# NR1H2 (Oxysterols receptor LXR-beta), Homo sapiens

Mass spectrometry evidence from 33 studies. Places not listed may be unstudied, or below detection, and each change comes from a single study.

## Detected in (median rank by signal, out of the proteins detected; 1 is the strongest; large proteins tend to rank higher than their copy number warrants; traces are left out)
- HMC3 cells | rank 3700 of 8200 (1 study)
- SUM159PT cells | rank 3700 of 6400 (1 study)
- melanoma cells | rank 4700 of 7400 (1 study)
- MV4-11 cells | rank 4800 of 7400 (1 study)
- LM2 cells | rank 4800 of 7100 (1 study)
- D283 Med cells | rank 5600 of 9600 (1 study)
- CD4+ T cells | rank 5000 of 7700 (1 study)
- Flp-In T-REx 293 cells | rank 5200 of 8300 (1 study)
- U2OS cells | rank 5100 of 7400 (1 study)
- mobilized peripheral blood CD34+ cells | rank 5500 of 8300 (1 study)
- leukemic stem/progenitor cells | rank 5300 of 7800 (1 study)
- IMR-90 cells | rank 5600 of 8100 (1 study)
- MM.1S cells | rank 5800 of 8300 (1 study)
- MCF7 cells | rank 6000 of 8900 (1 study)
- iPSC-derived macrophages | rank 6100 of 9100 (1 study)
- HEK293 cells | rank 6100 of 8700 (1 study)
- SK-MEL-28 cells | rank 7200 of 11000 (1 study)

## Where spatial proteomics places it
- nucleus | NCI-H1975 cells, NCI-H2009 cells
- nucleosol | MCF7 cells

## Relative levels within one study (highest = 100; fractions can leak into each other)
- MCF7 cells 100, HCC70 cells 78, HCC1954 cells 78, HCC1187 cells 72, down to SK-BR-3 cells 52

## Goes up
- ancestral SARS-CoV-2 (3 days) vs not infected, in human Calu-3 lung adenocarcinoma cells: 1.4× (n=3)
- interferon gamma vs untreated, in cultured human cardiac endothelial cells: quantified only in Cardiac IFNγ (n=3)
- auxin-induced UPF1 depletion (15 h) vs DMSO, in human HCT116 cells with auxin-inducible degron-tagged UPF1: 1.7× (n=5)
- auxin-induced UPF1 depletion (18 h) vs DMSO, in human HCT116 cells with auxin-inducible degron-tagged UPF1: 1.6× (n=5)
- auxin-induced UPF1 depletion (24 h) vs DMSO, in human HCT116 cells with auxin-inducible degron-tagged UPF1: 2.1× (n=4)
- hypoxia (1% O2, 1 week) vs normoxia (21% O2), in human HEK293 wild-type cells: 1.5× (n=3)
- DMAG-17 (3 days) vs untreated, in proliferative early-passage human IMR90 lung fibroblasts: 1.5× (n=3)
- 8 uM Bortezomib (4 h) vs untreated, senescent cells, in human IMR90 lung fibroblasts: 1.7× (n=4)
- day 1 vs day 0 of neuronal differentiation, in H9 human embryonic stem cells differentiating into induced neurons by NGN2 induction: 1.4× (n=2)
- long-term estrogen-deprived (LTED) cells in their own estrogen-free medium vs parental cells in normal medium, in human MCF7 breast cancer cells: 3.2× (n=3)
- tamoxifen-resistant (TAMR) cells with 4-hydroxytamoxifen vs parental cells in normal medium, in human MCF7 breast cancer cells: 2.8× (n=3)
- long-term estrogen deprivation vs parental regular medium, in human MCF7 breast cancer cells: 2× (n=3)
- wild-type FLI1 overexpression vs empty vector, in human MEG-01 megakaryoblastic cells: 1.5× (n=4)
- doxycycline-induced CDS2 knockout vs DMSO vehicle, in human MP41 uveal melanoma cells expressing Cas9 with a doxycycline-inducible CDS2 sgRNA: 1.4× (n=3)

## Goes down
- day 6 vs day 0 of neuronal differentiation, in H9 human embryonic stem cells differentiating into induced neurons by NGN2 induction: 1.4× (n=2)
- day 8 vs day 0 of neuronal differentiation, in H9 human embryonic stem cells differentiating into induced neurons by NGN2 induction: 1.4× (n=2)
- day 12 vs day 0 of neuronal differentiation, in H9 human embryonic stem cells differentiating into induced neurons by NGN2 induction: 1.4× (n=2)
- compound T (48 h) vs DMSO, in human LNCaP cells: 1.7× (n=3)
- E14 (1 µM, 18 h) vs DMSO, in human MM.1S multiple myeloma cells: 1.7× (n=4)
- IFN-γ (48 h) vs no IFN-γ, both with negative control siRNA, in human NCI-H1944 lung adenocarcinoma cells: 1.5× (n=3)
- compound T (48 h) vs DMSO, in human PC3 cells: 3× (n=3)
- differentiation for 10 days vs undifferentiated, wild type, in human SH-SY5Y neuroblastoma cells: quantified only in WT undifferentiated (n=3)
- tRNALeu(TAA) transfection vs no tRNA, both with 100 nM camptothecin, in human TOV-112D ovarian cancer cells treated with transfection reagent: 1.6× (n=3)

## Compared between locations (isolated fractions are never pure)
- membrane/organelle fraction vs cytosol, resting cells, in Homo sapiens CD4+ T cells: 2.2× higher (n=3)